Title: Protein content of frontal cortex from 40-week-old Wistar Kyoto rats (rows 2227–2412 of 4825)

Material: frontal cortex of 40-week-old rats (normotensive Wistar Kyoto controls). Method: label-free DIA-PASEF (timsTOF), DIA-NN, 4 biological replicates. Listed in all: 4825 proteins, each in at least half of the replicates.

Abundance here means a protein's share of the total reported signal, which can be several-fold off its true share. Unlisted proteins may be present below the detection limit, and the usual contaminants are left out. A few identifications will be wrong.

Ero1a (ERO1-like protein alpha) [Q8R4A1]: 71 ppm; Eif3k (Eukaryotic translation initiation factor 3 subunit K) [A0A8I5ZX76]: 71 ppm; Micu1 (Calcium uptake protein 1, mitochondrial) [Q6P6Q9]: 71 ppm; Ppp1r1b (Protein phosphatase 1 regulatory subunit 1B) [Q6J4I0]: 71 ppm; Mcee (Methylmalonyl CoA epimerase) [D4A197]: 71 ppm; Hp1bp3 (Heterochromatin protein 1-binding protein 3) [Q6P747]: 71 ppm; Camsap2 (Calmodulin-regulated spectrin-associated protein 2) [D4AEC2]: 70 ppm; Nell2 (Protein kinase C-binding protein NELL2) [Q62918]: 70 ppm; Snx15 (Sorting nexin-15) [Q4V896]: 70 ppm; Csnk1g3 (Casein kinase I isoform gamma-3) [Q62763]: 70 ppm; Preb (Guanine nucleotide-exchange factor SEC12) [Q9WTV0]: 70 ppm; Adgrb1 (Adhesion G protein-coupled receptor B1) [C0HL12]: 70 ppm; U2af1 (Isoform of Q3KR55, U2 small nuclear RNA auxiliary factor 1) [A0A8I5ZV21]: 70 ppm; Psmb3 (Proteasome subunit beta type-3) [P40112]: 70 ppm; Vwa8 (von Willebrand factor A domain containing 8) [A0A0G2K3W1]: 70 ppm; Galm (Galactose mutarotase) [Q66HG4]: 70 ppm; Ruvbl1 (RuvB-like 1) [P60123]: 70 ppm; Actbl2 (Actin, beta-like 2) [D3ZRN3]: 70 ppm; Gng7 (Guanine nucleotide-binding protein G(I)/G(S)/G(O) subunit gamma-7) [P43425]: 70 ppm; Ro60 (Ro60, Y RNA binding protein) [D3ZRN5]: 70 ppm; Scn1a (Sodium channel protein type 1 subunit alpha) [P04774]: 70 ppm; Elp2 (Elongator complex protein 2) [Q496Z0]: 70 ppm; Stx16 (Syntaxin 16) [A0A0G2K528]: 70 ppm; Ogfr (Opioid growth factor receptor) [Q9QXY4]: 70 ppm; Snrpb2 (Isoform of B5DEQ4, Small nuclear ribonucleoprotein polypeptide B2) [A0A8I6GAM2]: 70 ppm; Usp32 (ubiquitinyl hydrolase 1) [A0A8I6A5X2]: 70 ppm; Itsn2 (Isoform of A0A8I6ASA9, Intersectin 2) [A0A8I6A8K6]: 70 ppm.
Nck2 (Cytoplasmic protein) [D4A3M8]: 70 ppm; Hax1 (HCLS1-associated protein X-1) [Q7TSE9]: 70 ppm; Agk (Acylglycerol kinase, mitochondrial) [D3Z9L0]: 70 ppm; Lactb2 (Endoribonuclease LACTB2) [Q561R9]: 70 ppm; Tjp1 (Tight junction protein ZO-1) [A0A0G2K2P5]: 69 ppm; Nrxn3 (Neurexin-3) [Q07310]: 69 ppm; Pcbd1 (Pterin-4-alpha-carbinolamine dehydratase) [P61459]: 69 ppm; Taco1 (Translational activator of cytochrome c oxidase 1) [B2RYT9]: 69 ppm; Pygl (Glycogen phosphorylase, liver form) [P09811]: 69 ppm; Sae1 (SUMO-activating enzyme subunit 1) [Q6AXQ0]: 69 ppm; Pde4d (3',5'-cyclic-AMP phosphodiesterase 4D) [P14270]: 69 ppm; Ppil1 (Peptidyl-prolyl cis-trans isomerase) [Q4KLI4]: 69 ppm; U2af2 (Splicing factor U2AF subunit) [A0A8I6A9Y1]: 69 ppm; Sik3 (Isoform of M0RD40, non-specific serine/threonine protein kinase) [A0A8I6A0T3]: 69 ppm; Npepl1 (Aminopeptidase-like 1) [D4A3E2]: 69 ppm; Vti1b (Vesicle transport through interaction with t-SNAREs homolog 1B) [P58200]: 69 ppm; Abcf1 (ATP-binding cassette sub-family F member 1) [Q6MG08]: 69 ppm; Cd38 (ADP-ribosyl cyclase/cyclic ADP-ribose hydrolase 1) [Q64244]: 69 ppm; Srsf5 (Serine/arginine-rich splicing factor 5) [Q09167]: 69 ppm; Kng1 (Kininogen-1) [P08934]: 69 ppm, detected in 2 of 4; Ube2z (Ubiquitin-conjugating enzyme E2 Z) [Q3B7D1]: 69 ppm; Kif5b (Kinesin-1 heavy chain) [Q2PQA9]: 69 ppm; Sh3kbp1 (SH3 domain-containing kinase-binding protein 1) [Q925Q9]: 69 ppm; Pde4b (3',5'-cyclic-AMP phosphodiesterase 4B) [P14646]: 69 ppm; Bpgm (Phosphoglycerate mutase) [Q6P6G4]: 69 ppm; Rdx (Isoform of Q5PQK5, Radixin) [A0A0G2K095]: 68 ppm; Dnajb11 (DnaJ homolog subfamily B member 11) [Q6TUG0]: 68 ppm.
Custos (Protein CUSTOS) [Q5I034]: 68 ppm; Bag3 (BAG cochaperone 3) [A6IA08]: 68 ppm; Maip1 (m-AAA protease-interacting protein 1, mitochondrial) [Q6AY04]: 68 ppm; Mrps28 (Isoform of A0A8I6AH21, Mitochondrial ribosomal protein S28) [A0A0G2K8L9]: 68 ppm; Efr3b (EFR3 homolog B) [F1LTW9]: 68 ppm; Sec61b (Protein transport protein Sec61 subunit beta) [B2RZD1]: 68 ppm; Rpl32 (Large ribosomal subunit protein eL32) [P62912]: 68 ppm; Prpsap1 (Phosphoribosyl pyrophosphate synthase-associated protein 1) [Q63468]: 68 ppm; Carm1 (Histone-arginine methyltransferase CARM1) [Q4AE70]: 68 ppm; H2bc1 (Histone H2B type 1-A) [Q00729]: 68 ppm; Flna (Filamin A) [A0A8I5ZV49]: 68 ppm; Cdkn1b (Cyclin dependent kinase inhibitor) [O08769]: 68 ppm; Rnf7 (Ring finger protein 7) [D3Z8P1]: 68 ppm; Nudt4 (Diphosphoinositol polyphosphate phosphohydrolase 2) [Q99MY2]: 68 ppm; Akr1e2 (1,5-anhydro-D-fructose reductase) [Q5U1Y4]: 68 ppm; Rbm14 (RNA binding motif protein 14) [M0R9Q1]: 67 ppm; Dip2b (Disco-interacting protein 2 homolog B) [A0A0G2JY22]: 67 ppm; Aimp1 (Aminoacyl tRNA synthetase complex-interacting multifunctional protein 1) [Q4G079]: 67 ppm; Tigar (TP53 induced glycolysis regulatory phosphatase) [A0A0G2K8S8]: 67 ppm; Exoc2 (Exocyst complex component 2) [O54921]: 67 ppm; Syap1 (Isoform of F7F350, Synapse associated protein 1) [A0A8I6AEQ4]: 67 ppm; Pfkfb2 (6-phosphofructo-2-kinase/fructose-2,6-bisphosphatase 2) [Q9JJH5]: 67 ppm; Plcg1 (1-phosphatidylinositol 4,5-bisphosphate phosphodiesterase gamma-1) [P10686]: 67 ppm; Ank1 (Ankyrin 1) [A0A8I5ZJ94]: 67 ppm; Tmem11 (Transmembrane protein 11, mitochondrial) [B0BN86]: 67 ppm; Scpep1 (Retinoid-inducible serine carboxypeptidase) [Q920A6]: 67 ppm; Api5 (Apoptosis inhibitor 5) [B1WC49]: 67 ppm.
Rnase4 (Ribonuclease 4) [O55004]: 67 ppm; Tatdn1 (Isoform of A0A8I6AHP3, TatD DNase domain containing 1) [A0A8I5Y226]: 67 ppm; Mrpl12 (Mitochondrial ribosomal protein L12) [D3ZXF9]: 67 ppm; F8a1 (40-kDa huntingtin-associated protein) [M0RDU0]: 67 ppm; Plxnb2 (Plexin B2) [A0A0G2K2Y9]: 67 ppm; Ncln (BOS complex subunit NCLN) [Q5XIA1]: 67 ppm; Cyb5r1 (NADH-cytochrome b5 reductase 1) [Q5EB81]: 67 ppm; Srrt (Arsenite-resistance protein 2) [A0A8I6AM26]: 67 ppm; Fsd1l (Fibronectin type III and SPRY domain containing 1-like) [A0A0G2JZ60]: 67 ppm; Tars2 (Threonine--tRNA ligase, mitochondrial) [Q68FW7]: 67 ppm; Triap1 (TP53 regulated inhibitor of apoptosis 1) [D3ZY71]: 67 ppm; Cpq (Carboxypeptidase Q) [Q6IRK9]: 67 ppm; Scoc (Short coiled-coil protein) [Q5RJZ6]: 67 ppm; Emc3 (ER membrane protein complex subunit 3) [Q5U2V8]: 66 ppm; Tmem35a (Novel acetylcholine receptor chaperone) [Q6JAM9]: 66 ppm; Lamp5 (Lysosome-associated membrane glycoprotein 5) [Q5PPI4]: 66 ppm; Vps11 (Vacuolar protein sorting-associated protein 11 homolog) [D3ZTB4]: 66 ppm; Anp32e (Acidic leucine-rich nuclear phosphoprotein 32 family member E) [Q5XIE0]: 66 ppm; Ppm1g (Protein phosphatase 1G) [F1LNI5]: 66 ppm; Lcmt1 (Leucine carboxyl methyltransferase 1) [Q6P4Z6]: 66 ppm; Plpp3 (Phospholipid phosphatase 3) [P97544]: 66 ppm; Prmt8 (Protein arginine methyltransferase 8) [F1LWG2]: 66 ppm; Skic8 (Superkiller complex protein 8) [Q4V7A0]: 66 ppm; L2hgdh (Isoform of D3ZVS2, L-2-hydroxyglutarate dehydrogenase) [A0A8I6A287]: 66 ppm; Mat2b (Methionine adenosyltransferase 2 subunit beta) [Q5U2R0]: 66 ppm; Slc9a6 (Sodium/hydrogen exchanger 6) [D3ZJ86]: 66 ppm; Pcyt2 (Ethanolamine-phosphate cytidylyltransferase) [O88637]: 66 ppm.
Bag6 (Large proline-rich protein BAG6) [Q6MG49]: 66 ppm; Cntn2 (Contactin-2) [P22063]: 66 ppm; Hdac4 (Histone deacetylase 4) [Q99P99]: 66 ppm; Elp3 (Elongator complex protein 3) [D4ACM1]: 66 ppm; Rpl23 (Large ribosomal subunit protein uL14) [P62832]: 66 ppm; Hsd17b8 ((3R)-3-hydroxyacyl-CoA dehydrogenase) [Q6MGB5]: 66 ppm; Jam3 (Junctional adhesion molecule C) [Q68FQ2]: 66 ppm; Ccdc25 (Coiled-coil domain-containing protein 25) [D4AAU6]: 66 ppm; Thumpd1 (THUMP domain containing 1) [Q5M943]: 65 ppm; Cab39l (Calcium binding protein 39-like) [Q5XIJ7]: 65 ppm; Ephb6 (Ephrin type-B receptor 6) [P0C0K7]: 65 ppm; Trim32 (RING-type E3 ubiquitin transferase) [Q66H79]: 65 ppm; Nudt5 (ADP-sugar pyrophosphatase) [Q6AY63]: 65 ppm; Bles03 (UPF0696 protein C11orf68 homolog) [Q566Q8]: 65 ppm; Snrpd3 (Isoform of M0R907, Small nuclear ribonucleoprotein Sm D3) [A0A8I6AKJ4]: 65 ppm; Dnajb1 (DnaJ heat shock protein family (Hsp40) member B1) [D3ZUU5]: 65 ppm; Olfm1 (Noelin) [Q62609]: 65 ppm; Borcs7 (BLOC-1-related complex subunit 7) [A0A8I5ZM67]: 65 ppm; Nrip2 (Nuclear receptor interacting protein 2) [A0A8I6APM8]: 65 ppm; Wdr45 (WD repeat domain phosphoinositide-interacting protein 4) [Q5U2Y0]: 65 ppm; Naa15 (Isoform of D3ZD89, N(alpha)-acetyltransferase 15, NatA auxiliary subunit) [A0A8I6A145]: 65 ppm; Clptm1 (CLPTM1 regulator of GABA type A receptor forward trafficking) [A6J8Q9]: 65 ppm; Ndufaf4 (NADH dehydrogenase [ubiquinone] 1 alpha subcomplex assembly factor 4) [Q9NQR8]: 65 ppm; Gss (Glutathione synthetase) [P46413]: 65 ppm; Rabl6 (RAB, member RAS oncogene family-like 6) [D3ZKQ4]: 65 ppm; Gap43 (Neuromodulin) [P07936]: 65 ppm; Cpne4 (Isoform of A0A8I6GKR1, Copine 4) [A0A8I5ZPL3]: 65 ppm.
Kbtbd11 (Kelch repeat and BTB domain containing 11) [D4A5J1]: 65 ppm; Fam131b (Protein FAM131B) [Q568Z1]: 65 ppm; Poldip2 (Isoform of E9PT51, DNA polymerase delta interacting protein 2) [A0A8I6A984]: 65 ppm; Ube4b (Isoform of F1M8V2, Ubiquitin conjugation factor E4) [A0A8I6GAW9]: 65 ppm; Nudt16 (Nudix hydrolase 16) [G3V7P6]: 64 ppm; Npm1 (Nucleophosmin) [P13084]: 64 ppm; Inpp5f (Isoform of D3ZKG7, Inositol polyphosphate-5-phosphatase F) [A0A8I6A7M9]: 64 ppm; Selenom (Selenoprotein M) [A0A0G2JZZ4]: 64 ppm; Gabrb3 (Gamma-aminobutyric acid receptor subunit beta-3) [P63079]: 64 ppm; Ube2q1 (Ubiquitin conjugating enzyme E2 Q1) [B2GV55]: 64 ppm; Ca1 (Carbonic anhydrase 1) [B0BNN3]: 64 ppm; Naa50 (N(alpha)-acetyltransferase 50, NatE catalytic subunit) [A0A8I5ZQ10]: 64 ppm; Ccdc47 (PAT complex subunit CCDC47) [Q5U2X6]: 64 ppm; Rab3gap2 (Rab3 GTPase-activating protein non-catalytic subunit) [Q5U1Z0]: 64 ppm; Rpl22l1 (Isoform of A6IHJ4, Ribosomal protein L22 like 1) [A6IHJ4]: 64 ppm; Man1a2 (Isoform of D3ZR49, alpha-1,2-Mannosidase) [A0A8I6ANZ7]: 64 ppm; Slc39a10 (Solute carrier family 39 member 10) [A0A1W2Q626]: 64 ppm; Kif3b (Kinesin-like protein) [D3ZI07]: 64 ppm; Nfs1 (Cysteine desulfurase) [Q99P39]: 64 ppm; Trio (Triple functional domain protein) [F1M0Z1]: 64 ppm; Lsm12 (LSM12 homolog) [A0A8I6GM11]: 64 ppm; Katnb1 (Katanin p80 WD40 repeat-containing subunit B1) [A0A0G2JX20]: 64 ppm; Itch (E3 ubiquitin-protein ligase) [A0A0G2K9T1]: 64 ppm; Rasal2 (Isoform of A0A8I6AI87, RAS protein activator like 2) [A0A8I5ZWM6]: 64 ppm; Slc25a23 (Solute carrier family 25 member 23) [A0A0G2JVD2]: 64 ppm; Ptbp2 (Polypyrimidine tract-binding protein 2) [Q66H20]: 64 ppm; Sarm1 (NAD(+) hydrolase SARM1) [D3ZUM2]: 63 ppm.
Nr2c2ap (Isoform of A6KA88, Nuclear receptor 2C2-associated protein) [A0A8I6AI65]: 63 ppm; Hacd3 (Very-long-chain (3R)-3-hydroxyacyl-CoA dehydratase) [D4ABI7]: 63 ppm; Vps18 (Vacuolar protein sorting-associated protein 18 homolog) [B5DFJ4]: 63 ppm; Acp2 (Lysosomal acid phosphatase) [P20611]: 63 ppm; Dst (Dystonin) [A0A8I5ZQD4]: 63 ppm; Mettl13 (EEF1A lysine and N-terminal methyltransferase) [A0A8I5ZV13]: 63 ppm; Tecpr1 (Tectonin beta-propeller repeat-containing protein 1) [Q3ZBA0]: 63 ppm; Nos1 (Nitric oxide synthase 1) [P29476]: 63 ppm; Stt3a (Isoform of Q91ZN7, dolichyl-diphosphooligosaccharide--protein glycotransferase) [A0A8J8YL51]: 63 ppm; Nfu1 (Isoform of D3ZA85, NFU1 iron-sulfur cluster scaffold homolog, mitochondrial) [D3ZA85]: 63 ppm; Eif3l (Isoform of G3V7G9, Eukaryotic translation initiation factor 3 subunit L) [A0A8I5ZLD0]: 63 ppm; Pde4a (3',5'-cyclic-AMP phosphodiesterase 4A) [P54748]: 63 ppm; Rims1 (Regulating synaptic membrane exocytosis protein 1) [Q9JIR4]: 63 ppm; Hdac6 (Protein deacetylase HDAC6) [A0A8I6GM68]: 63 ppm; Cdh2 (Cadherin-2) [Q9Z1Y3]: 63 ppm; Abce1 (ATP binding cassette subfamily E member 1) [D3ZD23]: 63 ppm; Pin4 (Isoform of M0RCP9, Peptidyl-prolyl cis-trans isomerase) [M0RCP9]: 63 ppm; Fdxr (NADPH:adrenodoxin oxidoreductase, mitochondrial) [P56522]: 63 ppm; Nudt2 (Bis(5'-nucleosyl)-tetraphosphatase [asymmetrical]) [Q6PEC0]: 63 ppm; Ipcef1 (Interactor protein for cytohesin exchange factors 1) [Q80VL0]: 63 ppm; Gga3 (ADP-ribosylation factor-binding protein GGA3) [A0A0G2JV04]: 63 ppm; Reep1 (Isoform of A0A8I6AD43, Receptor expression-enhancing protein) [A0A8I5ZTG4]: 63 ppm; Hddc3 (HD domain containing 3) [D4A500]: 63 ppm; Plekho2 (Pleckstrin homology domain containing O2) [D3Z9K4]: 62 ppm.